**MDAR3, Monodehydroascorbate reductase 3, cytosolic, Oryza sativa**

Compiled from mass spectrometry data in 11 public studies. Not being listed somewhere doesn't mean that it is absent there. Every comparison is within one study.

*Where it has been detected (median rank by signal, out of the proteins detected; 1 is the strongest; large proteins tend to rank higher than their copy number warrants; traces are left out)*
  leaf (Oryza sativa with Magnaporthe oryzae): no. 50 of 2300 (1 study)
  shoot (Oryza sativa with Rhizoctonia solani): no. 110 of 4300 (1 study)
  shoot: no. 120 of 4300 (1 study)
  seedling: no. 160 of 4200 (1 study)
  cultured cells: no. 120 of 1900 (1 study)
  leaf: no. 340 of 6200 (7 studies, 130 to 480)
  seed: no. 970 of 6000 (1 study)
  leaf (Oryza sativa with Schizotetranychus oryzae): no. 310 of 510 (1 study)
  anther: no. 630 of 1700 (1 study)

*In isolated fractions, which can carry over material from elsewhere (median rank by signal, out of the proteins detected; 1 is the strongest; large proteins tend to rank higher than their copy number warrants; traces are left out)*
  shoot, extracellular vesicles: no. 430 of 3900 (1 study)
  shoot, extracellular vesicles (Oryza sativa with Rhizoctonia solani): no. 550 of 3300 (1 study)

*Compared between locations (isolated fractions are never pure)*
  Oryza sativa; seed vs leaf: 1.7× lower (n=3)